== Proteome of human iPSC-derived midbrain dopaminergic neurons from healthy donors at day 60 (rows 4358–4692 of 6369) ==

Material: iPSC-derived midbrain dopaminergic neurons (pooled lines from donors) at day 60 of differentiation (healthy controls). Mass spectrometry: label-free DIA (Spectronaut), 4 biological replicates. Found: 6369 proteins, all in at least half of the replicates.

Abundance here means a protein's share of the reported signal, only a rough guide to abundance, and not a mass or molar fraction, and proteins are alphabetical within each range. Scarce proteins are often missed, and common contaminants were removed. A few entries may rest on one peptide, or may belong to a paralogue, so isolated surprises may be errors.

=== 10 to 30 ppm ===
- ABCB7
- ACAP2
- ACSL6
- ADAM23
- AGPAT3
- AGTRAP
- AKAP13
- ANTXRL
- APAF1
- ARGLU1
- ARHGEF6
- ARL5B
- ARL6
- ARMH3
- ASAP2
- ASAP3
- ASCC3
- ASDURF
- ATG101
- ATG5
- ATG9A
- ATP11A
- ATRAID
- ATXN3
- BBS9
- BCCIP
- BICD1
- BICD2
- BIRC6
- BLOC1S5
- BRD4
- BROX
- BRSK1
- C1QTNF5
- C2CD2L
- CAB39L
- CACNB1
- CAMKK2
- CAPS
- CAVIN1
- CBR4
- CCNY
- CDC23
- CDC26
- CDC37L1
- CDH1
- CDH4
- CDK16
- CDKN2AIP
- CFH
- CHCHD5
- CHMP7
- CKMT2
- CLCN3
- CNN1
- CNNM4
- COASY
- COG1
- COMMD7
- COMMD8
- COMTD1
- COQ7
- CPPED1
- CPZ
- CRISPLD1
- CRISPLD2
- CTIF
- CTSZ
- CTTNBP2NL
- CWC15
- CXorf38
- CYBC1
- CYP20A1
- CYTH2
- DAGLB
- DAP
- DBR1
- DDX39A
- DDX3Y
- DERA
- DHRS7B
- DHX16
- DHX32
- DLG4
- DMAC2L
- DNAJB14
- DNAJC9
- DPF2
- ECE1
- ECSIT
- EEF1A1
- EFNB2
- EFR3B
- EIF1B
- EIF2B4
- EIF4EBP2
- ELAVL4
- ERICH5
- ETFRF1
- EXOSC9
- FABP1
- FABP4
- FAM107B
- FAM118A
- FAM174A
- FBXL20
- FBXO7
- FBXW9
- FEZ1
- FOCAD
- FOXP1
- FOXP4
- GABARAPL1
- GABPA
- GAR1
- GAREM1
- GBP2
- GCAT
- GDAP2
- GFER
- GGA2
- GLB1L
- GLRA3/GLRA1/GLRA2
- GNE
- GPR89A/GPR89B
- GTF2B
- HAAO
- HACD2
- HAX1
- HEATR6
- HIP1R
- HMCN1
- HOMER1
- HRAS
- HSD17B2
- HTATSF1
- IFI16
- IKBKG
- IL6ST
- INPPL1
- INS
- INTS3
- ITPR3
- IWS1
- JMJD6
- KATNB1
- KCTD16
- KCTD21
- LACTB2
- LAS1L
- LDB1
- LDLR
- LOXL2
- LPCAT2
- LRCH2
- LRCH3
- LUC7L
- LZTS1
- MAD1L1
- MAGI1
- MANBAL
- MAPKAPK2
- MARK2
- MCAT
- MED15
- MED20
- MIA2
- MLYCD
- MMAA
- MORF4L1
- MPG
- MRM3
- MRPL15
- MRPL23
- MRPL30
- MRPL55
- MT-CYB
- MTIF3
- MTMR1
- MTR
- MTSS2
- MVB12B
- MXRA5
- MYO9B
- NAA20
- NAA25
- NAA35
- NDEL1
- NDUFAF7
- NEK7
- NELFCD
- NEMF
- NLGN2
- NMD3
- NMT2
- NR2F1
- NRM
- NT5DC1
- NTRK2
- NUDT10
- NUDT19
- NUP153
- NXF1
- PACSIN3
- PALS1
- PARN
- PARP9
- PCDH10
- PCDHGB4
- PCID2
- PDCD2L
- PDGFRB
- PDLIM2
- PDRG1
- PGAP4
- PGPEP1
- PI4KA
- PJA2
- PLPP3
- PLXNB1
- POGZ
- POLR2A
- POLR2G
- POLR2I
- PPIG
- PPM1L
- PPM1M
- PPP4R1
- PPP4R3A
- PPP6R1
- PPP6R3
- PRKAA2
- PRKCA
- PRKCB
- PRKCD
- PRKCE
- PSD3
- PSEN1
- PSMG4
- PTP4A1
- PTPN5
- PWP1
- PXN
- QTRT2
- RAB11FIP1
- RABEP2
- RABEPK
- RAPGEF1
- RECK
- RIPOR1
- RND3
- RNF123
- RNF170
- RNF185
- ROCK1
- RPRD1A
- RPRD2
- RPS6KA1
- RPTOR
- RTKN
- RTN4IP1
- SAMD4B
- SAP30BP
- SARDH
- SEC22A
- SEC61A2
- SEMA4D
- SETD3
- SHOC2
- SLC16A2
- SLC18B1
- SLC27A3
- SLC35C1
- SLC41A3
- SLC4A1AP
- SMARCC1
- SNAPC4
- SOX9
- SPAG1
- SRD5A3
- SRGAP1
- SRPX
- SSNA1
- SSRP1
- SUFU
- SURF1
- SVOP
- SYNGR2
- SYTL5
- TACC2
- TBC1D10B
- TBCEL
- TECPR2
- THOC2
- THUMPD3
- TM7SF3
- TMEM127
- TMEM41B
- TMEM47
- TNFAIP8
- TNFRSF10B
- TOX4
- TP53RK
- TRA2A
- TRAF2
- TRAPPC9
- TRMT1
- TSC1
- TSC22D4
- TTC27
- TXNIP
- TYMP
- UACA
- UBAC1
- UBASH3B
- UBE2J1
- UBE2L6
- UBE3C
- UGGT2
- USE1
- UXT
- VASH1
- VCPIP1
- VPS53
- WDFY3
- WDR48
- WDR91
- WNT5A
- WTAP
- XPNPEP3
- YARS2
- ZDHHC3
- ZDHHC5
- ZRANB2
- ZW10